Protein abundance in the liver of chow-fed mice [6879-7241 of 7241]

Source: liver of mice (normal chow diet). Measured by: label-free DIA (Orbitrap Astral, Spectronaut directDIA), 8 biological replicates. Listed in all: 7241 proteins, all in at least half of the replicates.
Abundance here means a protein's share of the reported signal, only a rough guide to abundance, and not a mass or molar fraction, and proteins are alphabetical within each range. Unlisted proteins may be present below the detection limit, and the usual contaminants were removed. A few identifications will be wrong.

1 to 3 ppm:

| gene | accession | name |
| --- | --- | --- |
| Abca7 | Q91V24 | ATP-binding cassette sub-family A member 7 |
| Abhd13 | Q80UX8 | Protein ABHD13 |
| Abhd18 | Q8C1A9 | Protein ABHD18 |
| Actr6 | Q9D864 | Actin-related protein 6 |
| Adcy6 | Q01341 | Adenylate cyclase type 6 |
| Adgrl4 | Q923X1 | Adhesion G protein-coupled receptor L4 |
| Afap1 | Q80YS6 | Actin filament-associated protein 1 |
| Agap1 | Q8BXK8 | Arf-GAP with GTPase, ANK repeat and PH domain-containing protein 1 |
| Agtpbp1 | Q641K1 | Cytosolic carboxypeptidase 1 |
| Aldh3b2 | E9Q3E1 | Aldehyde dehydrogenase family 3 member B2 |
| Ambra1 | A2AH22 | Activating molecule in BECN1-regulated autophagy protein 1 |
| Angptl2 | Q9R045 | Angiopoietin-related protein 2 |
| Angptl6 | Q8R0Z6 | Angiopoietin-related protein 6 |
| Anks4b | Q8K3X6 | Ankyrin repeat and SAM domain-containing protein 4B |
| Ap1s2 | Q9DB50 | AP-1 complex subunit sigma-2 |
| Apaf1 | O88879 | Apoptotic protease-activating factor 1 |
| Apobr | Q8VBT6 | Apolipoprotein B receptor |
| Arap2 | Q8BZ05 | Arf-GAP with Rho-GAP domain, ANK repeat and PH domain-containing protein 2 |
| Arfip2 | Q8K221 | Arfaptin-2 |
| Arhgap23 | Q69ZH9 | Rho GTPase-activating protein 23 |
| Armc5 | Q5EBP3 | Armadillo repeat-containing protein 5 |
| Asnsd1 | Q8BFS9 | Asparagine synthetase domain-containing protein 1 |
| Atg10 | Q8R1P4 | Ubiquitin-like-conjugating enzyme ATG10 |
| Atg14 | Q8CDJ3 | Beclin 1-associated autophagy-related key regulator |
| Atp11a | P98197 | Phospholipid-transporting ATPase IH |
| Atr | Q9JKK8 | Serine/threonine-protein kinase ATR |
| Bach1 | P97302 | Transcription regulator protein BACH1 |
| Bcl2 | P10417 | Apoptosis regulator Bcl-2 |
| Bcl9l | Q67FY2 | B-cell CLL/lymphoma 9-like protein |
| Bicral | Q8CHH5 | BRD4-interacting chromatin-remodeling complex-associated protein-like |
| Bltp1 | A2AAE1 | Bridge-like lipid transfer protein family member 1 |
| Bst1 | Q64277 | ADP-ribosyl cyclase/cyclic ADP-ribose hydrolase 2 |
| Btrc | Q3ULA2 | F-box/WD repeat-containing protein 1A |
| C1qtnf1 | Q9QXP7 | Complement C1q tumor necrosis factor-related protein 1 |
| Capn5 | O08688 | Calpain-5 |
| Cbx8 | Q9QXV1 | Chromobox protein homolog 8 |
| Ccdc141 | E9Q8Q6 | Coiled-coil domain-containing protein 141 |
| Cdkn2aipnl | Q9D211 | CDKN2AIP N-terminal-like protein |
| Cep131 | Q62036 | Centrosomal protein of 131 kDa |
| Cep135 | Q6P5D4 | Centrosomal protein of 135 kDa |
| Cep250 | Q60952 | Centrosome-associated protein CEP250 |
| Cfap410 | Q8C6G1 | Cilia- and flagella-associated protein 410 |
| Cgref1 | Q8R1U2 | Cell growth regulator with EF hand domain protein 1 |
| Chsy3 | Q5DTK1 | Chondroitin sulfate synthase 3 |
| Ckmt2 | Q6P8J7 | Creatine kinase S-type, mitochondrial |
| Clic3 | Q9D7P7 | Chloride intracellular channel protein 3 |
| Cma1 | P21844 | Chymase |
| Cnnm2 | Q3TWN3 | Metal transporter CNNM2 |
| Col16a1 | Q8BLX7 | Collagen alpha-1(XVI) chain |
| Cox19 | Q8K0C8 | Cytochrome c oxidase assembly protein COX19 |
| Cpa2 | Q504N0 | Carboxypeptidase A2 |
| Cry2 | Q9R194 | Cryptochrome-2 |
| Cspg4 | Q8VHY0 | Chondroitin sulfate proteoglycan 4 |
| Ctc1 | Q5SUQ9 | CST complex subunit CTC1 |
| Ctnnal1 | O88327 | Alpha-catulin |
| Cul7 | Q8VE73 | Cullin-7 |
| Custos | Q3UY34 | Protein CUSTOS |
| Cyfip2 | Q5SQX6 | Cytoplasmic FMR1-interacting protein 2 |
| Cyp2s1 | Q9DBX6 | Cytochrome P450 2S1 |
| Ddx54 | Q8K4L0 | ATP-dependent RNA helicase DDX54 |
| Ddx59 | Q9DBN9 | Probable ATP-dependent RNA helicase DDX59 |
| Dffa | O54786 | DNA fragmentation factor subunit alpha |
| Dgke | Q9R1C6 | Diacylglycerol kinase epsilon |
| Dhdds | Q99KU1 | Dehydrodolichyl diphosphate synthase complex subunit Dhdds |
| Dnajb5 | O89114 | DnaJ homolog subfamily B member 5 |
| Dnm1 | P39053 | Dynamin-1 |
| Dnmbp | Q6TXD4 | Dynamin-binding protein |
| Dnmt3a | O88508 | DNA (cytosine-5)-methyltransferase 3A |
| Dnttip2 | Q8R2M2 | Deoxynucleotidyltransferase terminal-interacting protein 2 |
| Dop1a | Q8BL99 | Protein DOP1A |
| Dusp6 | Q9DBB1 | Dual specificity protein phosphatase 6 |
| Dynlt1 | P51807 | Dynein light chain Tctex-type 1 |
| Dyrk2 | Q5U4C9 | Dual specificity tyrosine-phosphorylation-regulated kinase 2 |
| Elac1 | Q8VEB6 | Zinc phosphodiesterase ELAC protein 1 |
| Entpd7 | Q3TCT4 | Ectonucleoside triphosphate diphosphohydrolase 7 |
| Epb41l3 | Q9WV92 | Band 4.1-like protein 3 |
| Esf1 | Q3V1V3 | ESF1 homolog |
| Esrrg | P62509 | Estrogen-related receptor gamma |
| Evl | P70429 | Ena/VASP-like protein |
| F8 | Q06194 | Coagulation factor VIII |
| Fastkd1 | Q6DI86 | FAST kinase domain-containing protein 1, mitochondrial |
| Fbln2 | P37889 | Fibulin-2 |
| Fbxw2 | Q60584 | F-box/WD repeat-containing protein 2 |
| Fcer1g | P20491 | High affinity immunoglobulin epsilon receptor subunit gamma |
| Fcgr4 | A0A0B4J1G0 | Low affinity immunoglobulin gamma Fc region receptor III-A |
| Fchsd2 | Q3USJ8 | F-BAR and double SH3 domains protein 2 |
| Fer | P70451 | Tyrosine-protein kinase Fer |
| Fes | P16879 | Tyrosine-protein kinase Fes/Fps |
| Fez2 | Q6TYB5 | Fasciculation and elongation protein zeta-2 |
| Fgfr2 | P21803 | Fibroblast growth factor receptor 2 |
| Fgr | P14234 | Tyrosine-protein kinase Fgr |
| Fhip1a | Q505K2 | FHF complex subunit HOOK-interacting protein 1A |
| Foxp4 | Q9DBY0 | Forkhead box protein P4 |
| Frk | Q922K9 | Tyrosine-protein kinase FRK |
| Frmd4a | Q8BIE6 | FERM domain-containing protein 4A |
| Fyb1 | O35601 | FYN-binding protein 1 |
| Fyttd1 | Q91Z49 | UAP56-interacting factor |
| Gabpb1 | Q00420 | GA-binding protein subunit beta-1 |
| Gas2l1 | Q8JZP9 | GAS2-like protein 1 |
| Gata4 | Q08369 | Transcription factor GATA-4 |
| Gbp4 | A4UUI3 | Guanylate-binding protein 4 |
| Gcfc2 | Q8BKT3 | Intron Large complex component GCFC2 |
| Ggnbp2 | Q5SV77 | Gametogenetin-binding protein 2 |
| Gmpr | Q9DCZ1 | GMP reductase 1 |
| Golm1 | Q91XA2 | Golgi membrane protein 1 |
| Gpc1 | Q9QZF2 | Glypican-1 |
| Gramd1c | Q8CI52 | Protein Aster-C |
| Grk5 | Q8VEB1 | G protein-coupled receptor kinase 5 |
| Gsdma | Q9EST1 | Gasdermin-A |
| Gzf1 | Q4VBD9 | GDNF-inducible zinc finger protein 1 |
| Hace1 | Q3U0D9 | E3 ubiquitin-protein ligase HACE1 |
| Hao2 | Q9NYQ2 | 2-Hydroxyacid oxidase 2 |
| Haus5 | Q9D786 | HAUS augmin-like complex subunit 5 |
| Hdac4 | Q6NZM9 | Histone deacetylase 4 |
| Helz | Q6DFV5 | Probable helicase with zinc finger domain |
| Heph | Q9Z0Z4 | Hephaestin |
| Hkdc1 | Q91W97 | Hexokinase HKDC1 |
| Homer3 | Q99JP6 | Homer protein homolog 3 |
| Igf2bp2 | Q5SF07 | Insulin-like growth factor 2 mRNA-binding protein 2 |
| Ino80 | Q6ZPV2 | Chromatin-remodeling ATPase INO80 |
| Ino80c | Q8BHA0 | INO80 complex subunit C |
| Itgb4 | A2A863 | Integrin beta-4 |
| Itpka | Q8R071 | Inositol-trisphosphate 3-kinase A |
| Jak2 | Q62120 | Tyrosine-protein kinase JAK2 |
| Josd2 | Q9CR30 | Josephin-2 |
| Katna1 | Q9WV86 | Katanin p60 ATPase-containing subunit A1 |
| Kdm2b | Q6P1G2 | Lysine-specific demethylase 2B |
| Kdm5a | Q3UXZ9 | Lysine-specific demethylase 5A |
| Kiaa0319l | Q8K135 | Dyslexia-associated protein KIAA0319-like protein |
| Kics2 | Q6P1I3 | KICSTOR subunit 2 |
| Kif21b | Q9QXL1 | Kinesin-like protein KIF21B |
| Klhl31 | Q8BWA5 | Kelch-like protein 31 |
| Klhl40 | Q9D783 | Kelch-like protein 40 |
| Lad1 | P57016 | Ladinin-1 |
| Lcn2 | P11672 | Neutrophil gelatinase-associated lipocalin |
| Limch1 | Q3UH68 | LIM and calponin homology domains-containing protein 1 |
| Lpxn | Q99N69 | Leupaxin |
| Ltbp4 | Q8K4G1 | Latent-transforming growth factor beta-binding protein 4 |
| Lysmd1 | Q9D0E3 | LysM and putative peptidoglycan-binding domain-containing protein 1 |
| Mafg | O54790 | Transcription factor MafG |
| Manea | Q6NXH2 | Glycoprotein endo-alpha-1,2-mannosidase |
| Map2k5 | Q9WVS7 | Dual specificity mitogen-activated protein kinase kinase 5 |
| Map4k2 | Q61161 | Mitogen-activated protein kinase kinase kinase kinase 2 |
| Map7 | O88735 | Ensconsin |
| Maz | P56671 | Myc-associated zinc finger protein |
| Mest | Q07646 | Mesoderm-specific transcript protein |
| Mettl15 | Q9DCL4 | 12S rRNA N(4)-cytidine methyltransferase METTL15 |
| Mical2 | Q8BML1 | [F-actin]-monooxygenase MICAL2 |
| Micall1 | Q8BGT6 | MICAL-like protein 1 |
| Mier1 | Q5UAK0 | Mesoderm induction early response protein 1 |
| Mindy2 | Q6PDI6 | Ubiquitin carboxyl-terminal hydrolase MINDY-2 |
| Mmrn1 | B2RPV6 | Multimerin-1 |
| Mmtag2 | Q99LX5 | Multiple myeloma tumor-associated protein 2 homolog |
| Mogat1 | Q91ZV4 | 2-acylglycerol O-acyltransferase 1 |
| Morc2a | Q69ZX6 | ATPase MORC2A |
| Mrfap1 | Q9CQL7 | MORF4 family-associated protein 1 |
| Mtcp1 | Q60945 | Protein p13 MTCP-1 |
| Myh8 | P13542 | Myosin-8 |
| Myl1 | P05977 | Myosin light chain 1/3, skeletal muscle isoform |
| Myl6b | Q8CI43 | Myosin light chain 6B |
| Mylk2 | Q8VCR8 | Myosin light chain kinase 2, skeletal/cardiac muscle |
| Myo1g | Q5SUA5 | Unconventional myosin-Ig |
| Myoz1 | Q9JK37 | Myozenin-1 |
| Ncam1 | P13595 | Neural cell adhesion molecule 1 |
| Ndst2 | P52850 | Bifunctional heparan sulfate N-deacetylase/N-sulfotransferase 2 |
| Nek4 | Q9Z1J2 | Serine/threonine-protein kinase Nek4 |
| Nfatc3 | P97305 | Nuclear factor of activated T-cells, cytoplasmic 3 |
| Nhej1 | Q3KNJ2 | Non-homologous end-joining factor 1 |
| Nhlrc1 | Q8BR37 | E3 ubiquitin-protein ligase NHLRC1 |
| Nod1 | Q8BHB0 | Nucleotide-binding oligomerization domain-containing protein 1 |
| Nr2c2 | P49117 | Nuclear receptor subfamily 2 group C member 2 |
| Nt5m | Q8VCE6 | 5'(3')-deoxyribonucleotidase, mitochondrial |
| Ogfod1 | Q3U0K8 | Prolyl 3-hydroxylase OGFOD1 |
| Ogfod2 | Q9CQ04 | 2-oxoglutarate and iron-dependent oxygenase domain-containing protein 2 |
| Orc5 | Q9WUV0 | Origin recognition complex subunit 5 |
| Osbpl5 | Q9ER64 | Oxysterol-binding protein-related protein 5 |
| Osmr | O70458 | Oncostatin-M-specific receptor subunit beta |
| P01636 | P01636 | Ig kappa chain V-V region MOPC 149 |
| P01750 | P01750 | Ig heavy chain V region 102 |
| P04940 | P04940 | Ig kappa chain V-VI region NQ2-17.4.1 |
| Parp2 | O88554 | Poly [ADP-ribose] polymerase 2 |
| Parvg | Q9ERD8 | Gamma-parvin |
| Pbxip1 | Q3TVI8 | Pre-B-cell leukemia transcription factor-interacting protein 1 |
| Pcolce | Q61398 | Procollagen C-endopeptidase enhancer 1 |
| Pdlim4 | P70271 | PDZ and LIM domain protein 4 |
| Phf2 | Q9WTU0 | Lysine-specific demethylase PHF2 |
| Pja1 | O55176 | E3 ubiquitin-protein ligase Praja-1 |
| Plekhg5 | Q66T02 | Pleckstrin homology domain-containing family G member 5 |
| Plin4 | O88492 | Perilipin-4 |
| Pm20d2 | A3KG59 | Xaa-Arg dipeptidase |
| Podn | Q7TQ62 | Podocan |
| Pole3 | Q9JKP7 | DNA polymerase epsilon subunit 3 |
| Polr1e | Q8K202 | DNA-directed RNA polymerase I subunit RPA49 |
| Polr3h | Q9D2C6 | DNA-directed RNA polymerase III subunit RPC8 |
| Ppm1d | Q9QZ67 | Protein phosphatase 1D |
| Ppp1r13b | Q62415 | Apoptosis-stimulating of p53 protein 1 |
| Prdm10 | Q3UTQ7 | PR domain zinc finger protein 10 |
| Prim2 | P33610 | DNA primase large subunit |
| Prkar2b | P31324 | cAMP-dependent protein kinase type II-beta regulatory subunit |
| Prkch | P23298 | Protein kinase C eta type |
| Psen1 | P49769 | Presenilin-1 |
| Pth1r | P41593 | Parathyroid hormone/parathyroid hormone-related peptide receptor |
| Ptrhd1 | D3Z4S3 | Putative peptidyl-tRNA hydrolase PTRHD1 |
| Rab11fip1 | Q9D620 | Rab11 family-interacting protein 1 |
| Rab28 | Q99KL7 | Ras-related protein Rab-28 |
| Rab3a | P63011 | Ras-related protein Rab-3A |
| Rab3b | Q9CZT8 | Ras-related protein Rab-3B |
| Rapgef3 | Q8VCC8 | Rap guanine nucleotide exchange factor 3 |
| Rassf5 | Q5EBH1 | Ras association domain-containing protein 5 |
| Rb1cc1 | Q9ESK9 | RB1-inducible coiled-coil protein 1 |
| Rbl2 | Q64700 | Retinoblastoma-like protein 2 |
| Rbm34 | Q8C5L7 | RNA-binding protein 34 |
| Rcbtb2 | Q99LJ7 | RCC1 and BTB domain-containing protein 2 |
| Rfesd | Q8K2P6 | Rieske domain-containing protein |
| Rftn1 | Q6A0D4 | Raftlin |
| Ripk2 | P58801 | Receptor-interacting serine/threonine-protein kinase 2 |
| Ripk3 | Q9QZL0 | Receptor-interacting serine/threonine-protein kinase 3 |
| Rnf11 | Q9QYK7 | RING finger protein 11 |
| Rnpc3 | Q3UZ01 | RNA-binding region-containing protein 3 |
| Robo2 | Q7TPD3 | Roundabout homolog 2 |
| Sdhaf3 | Q8BQU3 | Succinate dehydrogenase assembly factor 3, mitochondrial |
| Sesn2 | P58043 | Sestrin-2 |
| Setd1a | E9PYH6 | Histone-lysine N-methyltransferase SETD1A |
| Sft2d3 | Q9CSV6 | Vesicle transport protein SFT2C |
| Sgce | O70258 | Epsilon-sarcoglycan |
| Sh2d4a | Q9D7V1 | SH2 domain-containing protein 4A |
| Sh3bp1 | P55194 | SH3 domain-binding protein 1 |
| Sh3d19 | Q91X43 | SH3 domain-containing protein 19 |
| Shank2 | Q80Z38 | SH3 and multiple ankyrin repeat domains protein 2 |
| Siglec12 | Q91Y57 | Sialic acid-binding Ig-like lectin 12 |
| Sike1 | Q9CPR7 | Suppressor of IKBKE 1 |
| Sirt1 | Q923E4 | NAD-dependent protein deacetylase sirtuin-1 |
| Slc26a11 | Q80ZD3 | Sodium-independent sulfate anion transporter |
| Slc35a2 | Q9R0M8 | UDP-galactose translocator |
| Slc35b3 | Q922Q5 | Adenosine 3'-phospho 5'-phosphosulfate transporter 2 |
| Smad1 | P70340 | Mothers against decapentaplegic homolog 1 |
| Smc2 | Q8CG48 | Structural maintenance of chromosomes protein 2 |
| Smc6 | Q924W5 | Structural maintenance of chromosomes protein 6 |
| Smtn | Q921U8 | Smoothelin |
| Snrnp48 | Q9D361 | U11/U12 small nuclear ribonucleoprotein 48 kDa protein |
| Snx10 | Q9CWT3 | Sorting nexin-10 |
| Specc1 | Q5SXY1 | Cytospin-B |
| Spi1 | P17433 | Transcription factor PU.1 |
| Spry4 | Q9WTP2 | Protein sprouty homolog 4 |
| Stk11ip | Q3TAA7 | Serine/threonine-protein kinase 11-interacting protein |
| Stk17b | Q8BG48 | Serine/threonine-protein kinase 17B |
| Stn1 | Q8K2X3 | CST complex subunit STN1 |
| Sult1e1 | P49891 | Sulfotransferase 1E1 |
| Syde1 | Q9DBZ9 | Rho GTPase-activating protein SYDE1 |
| Szt2 | A2A9C3 | KICSTOR complex protein SZT2 |
| Tec | P24604 | Tyrosine-protein kinase Tec |
| Tent2 | Q91YI6 | Poly(A) RNA polymerase GLD2 |
| Terf2ip | Q91VL8 | Telomeric repeat-binding factor 2-interacting protein 1 |
| Tfeb | Q9R210 | Transcription factor EB |
| Tgfbr1 | Q64729 | TGF-beta receptor type-1 |
| Th | P24529 | Tyrosine 3-monooxygenase |
| Thbs4 | Q9Z1T2 | Thrombospondin-4 |
| Themis2 | Q91YX0 | Protein THEMIS2 |
| Ticam1 | Q80UF7 | TIR domain-containing adapter molecule 1 |
| Tmem263 | Q9DAM7 | Transmembrane protein 263 |
| Tnfaip8l1 | Q8K288 | Tumor necrosis factor alpha-induced protein 8-like protein 1 |
| Tnip1 | Q9WUU8 | TNFAIP3-interacting protein 1 |
| Tor4a | Q8BH02 | Torsin-4A |
| Tram2 | Q924Z5 | Translocating chain-associated membrane protein 2 |
| Treh | Q9JLT2 | Trehalase |
| Trim47 | Q8C0E3 | E3 ubiquitin-protein ligase TRIM47 |
| Tspan33 | Q8R3S2 | Tetraspanin-33 |
| Tspan4 | Q9DCK3 | Tetraspanin-4 |
| Ttf2 | Q5NC05 | Transcription termination factor 2 |
| Ttyh3 | Q6P5F7 | Protein tweety homolog 3 |
| Tyw3 | Q8BSA9 | tRNA wybutosine-synthesizing protein 3 homolog |
| Ubxn2a | Q99KJ0 | UBX domain-containing protein 2A |
| Uchl1 | Q9R0P9 | Ubiquitin carboxyl-terminal hydrolase isozyme L1 |
| Ulk1 | O70405 | Serine/threonine-protein kinase ULK1 |
| Upk1b | Q9Z2C6 | Uroplakin-1b |
| Usp18 | Q9WTV6 | Ubl carboxyl-terminal hydrolase 18 |
| Usp45 | Q8K387 | Ubiquitin carboxyl-terminal hydrolase 45 |
| Vezt | Q3ZK22 | Vezatin |
| Wac | Q924H7 | WW domain-containing adapter protein with coiled-coil |
| Wasf1 | Q8R5H6 | Actin-binding protein WASF1 |
| Zbed6 | D2EAC2 | Zinc finger BED domain-containing protein 6 |
| Zdhhc17 | Q80TN5 | Palmitoyltransferase ZDHHC17 |
| Zfpm1 | O35615 | Zinc finger protein ZFPM1 |
| Zfyve27 | Q3TXX3 | Protrudin |
| Znf219 | Q6IQX8 | Zinc finger protein 219 |
| Znf330 | Q922H9 | Zinc finger protein 330 |
| Znf629 | Q6A085 | Zinc finger protein 629 |
| Znf654 | Q9DAU9 | Zinc finger protein 654 |
| Zwint | Q9CQU5 | Outer kinetochore KNL1 complex subunit ZWINT |

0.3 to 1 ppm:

| gene | accession | description |
| --- | --- | --- |
| Abcc5 | Q9R1X5 | ATP-binding cassette sub-family C member 5 |
| Acss1 | Q99NB1 | Acetyl-coenzyme A synthetase 2-like, mitochondrial |
| Anxa9 | Q9JHQ0 | Annexin A9 |
| Banp | Q8VBU8 | Protein BANP |
| Bbc3 | Q99ML1 | Bcl-2-binding component 3 |
| Camsap1 | A2AHC3 | Calmodulin-regulated spectrin-associated protein 1 |
| Ccdc85c | E9Q6B2 | Coiled-coil domain-containing protein 85C |
| Ccdc88b | Q4QRL3 | Coiled-coil domain-containing protein 88B |
| Cdhr5 | Q8VHF2 | Cadherin-related family member 5 |
| Cdk20 | Q9JHU3 | Cyclin-dependent kinase 20 |
| Cilp2 | D3Z7H8 | Cartilage intermediate layer protein 2 |
| Clec14a | Q8VCP9 | C-type lectin domain family 14 member A |
| Cox10 | Q8CFY5 | Protoheme IX farnesyltransferase, mitochondrial |
| Cpt1b | Q924X2 | Carnitine O-palmitoyltransferase 1, muscle isoform |
| Ctcf | Q61164 | Transcriptional repressor CTCF |
| Daam2 | Q80U19 | Disheveled-associated activator of morphogenesis 2 |
| E2f4 | Q8R0K9 | Transcription factor E2F4 |
| Epcam | Q99JW5 | Epithelial cell adhesion molecule |
| Fam193a | Q8CGI1 | Protein FAM193A |
| Fam89b | Q9QUI1 | Leucine repeat adapter protein 25 |
| Fra10ac1 | Q8BP78 | Protein FRA10AC1 homolog |
| Haus4 | Q8BFT2 | HAUS augmin-like complex subunit 4 |
| Hhex | P43120 | Hematopoietically-expressed homeobox protein Hhex |
| Hnf1b | P27889 | Hepatocyte nuclear factor 1-beta |
| Ift81 | O35594 | Intraflagellar transport protein 81 homolog |
| Igkv2-112 | P01627 | Immunoglobulin kappa variable 2-112 |
| Jph1 | Q9ET80 | Junctophilin-1 |
| Kansl3 | A2RSY1 | KAT8 regulatory NSL complex subunit 3 |
| Katnb1 | Q8BG40 | Katanin p80 WD40 repeat-containing subunit B1 |
| Kif16b | B1AVY7 | Kinesin-like protein KIF16B |
| Lpcat2 | Q8BYI6 | Lysophosphatidylcholine acyltransferase 2 |
| Mfsd6 | Q8CBH5 | Major facilitator superfamily domain-containing protein 6 |
| Mmp9 | P41245 | Matrix metalloproteinase-9 |
| Mnt | O08789 | Max-binding protein MNT |
| Mospd3 | Q8BGG6 | Motile sperm domain-containing protein 3 |
| Myh7 | Q91Z83 | Myosin-7 |
| Ncapg2 | Q6DFV1 | Condensin-2 complex subunit G2 |
| Nefl | P08551 | Neurofilament light polypeptide |
| Nexn | Q7TPW1 | Nexilin |
| Nom1 | Q3UFM5 | Nucleolar MIF4G domain-containing protein 1 |
| Pam | P97467 | Peptidyl-glycine alpha-amidating monooxygenase |
| Paqr4 | Q9JJE4 | Progestin and adipoQ receptor family member 4 |
| Pdia2 | D3Z6P0 | Protein disulfide-isomerase A2 |
| Pias4 | Q9JM05 | E3 SUMO-protein ligase PIAS4 |
| Pnliprp1 | Q5BKQ4 | Inactive pancreatic lipase-related protein 1 |
| Ppp1r3g | Q9CW07 | Protein phosphatase 1 regulatory subunit 3G |
| Ptk7 | Q8BKG3 | Inactive tyrosine-protein kinase 7 |
| Q3TTL0 | Q3TTL0 | Uncharacterized protein C3orf38 homolog |
| Rfx5 | Q9JL61 | DNA-binding protein Rfx5 |
| Rgs16 | P97428 | Regulator of G-protein signaling 16 |
| Rsad2 | Q8CBB9 | S-adenosylmethionine-dependent nucleotide dehydratase RSAD2 |
| Sacs | Q9JLC8 | Sacsin |
| Samd4a | Q8CBY1 | Protein Smaug homolog 1 |
| Senp7 | Q8BUH8 | Sentrin-specific protease 7 |
| Sestd1 | Q80UK0 | SEC14 domain and spectrin repeat-containing protein 1 |
| Sgcb | P82349 | Beta-sarcoglycan |
| Slc2a4 | P14142 | Solute carrier family 2, facilitated glucose transporter member 4 |
| Slc5a3 | Q9JKZ2 | Sodium/myo-inositol cotransporter |
| Smyd1 | P97443 | Histone-lysine N-methyltransferase Smyd1 |
| Snupn | Q80W37 | Snurportin-1 |
| Synpo2l | Q8BWB1 | Synaptopodin 2-like protein |
| Tnks | Q6PFX9 | Poly [ADP-ribose] polymerase tankyrase-1 |
| Trim24 | Q64127 | Transcription intermediary factor 1-alpha |
| Trnau1ap | Q80VC6 | tRNA selenocysteine 1-associated protein 1 |
| Unc13d | B2RUP2 | Protein unc-13 homolog D |
| Wrn | O09053 | Bifunctional 3'-5' exonuclease/ATP-dependent helicase WRN |
| Zdhhc3 | Q8R173 | Palmitoyltransferase ZDHHC3 |
| Zfp27 | P10077 | Zinc finger protein 27 |
| Znf655 | Q9CZP3 | Zinc finger protein 655 |

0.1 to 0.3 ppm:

| symbol | protein id | description |
| --- | --- | --- |
| Adam9 | Q61072 | Disintegrin and metalloproteinase domain-containing protein 9 |
| Dtna | Q9D2N4 | Dystrobrevin alpha |
| Myh3 | P13541 | Myosin-3 |
| Nebl | Q9DC07 | LIM zinc-binding domain-containing Nebulette |
| Smpd3 | Q9JJY3 | Sphingomyelin phosphodiesterase 3 |